Probable inactive allantoicase (Allc), Rattus norvegicus [Q6AYP0]

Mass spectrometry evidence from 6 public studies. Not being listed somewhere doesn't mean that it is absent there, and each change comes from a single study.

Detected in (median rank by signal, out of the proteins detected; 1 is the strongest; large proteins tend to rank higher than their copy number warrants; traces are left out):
- spermatids	no. 940 of 4200 (1 study)
- testis	no. 950 of 3000 (4 studies, 860 to 1200)
- spermatocytes	no. 1400 of 4300 (1 study)
- kidney	no. 1700 of 2700 (1 study)

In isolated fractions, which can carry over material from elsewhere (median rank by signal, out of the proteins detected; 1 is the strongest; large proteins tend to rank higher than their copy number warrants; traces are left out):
- spermatids, manchette	no. 240 of 1700 (1 study)

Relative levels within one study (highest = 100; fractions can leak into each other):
- testis 100

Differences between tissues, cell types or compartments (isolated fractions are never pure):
- testis vs liver, both fresh frozen — Rattus norvegicus — 2.2-fold higher (n=4)
- testis vs kidney — Rattus norvegicus — quantified only in testis (n=4)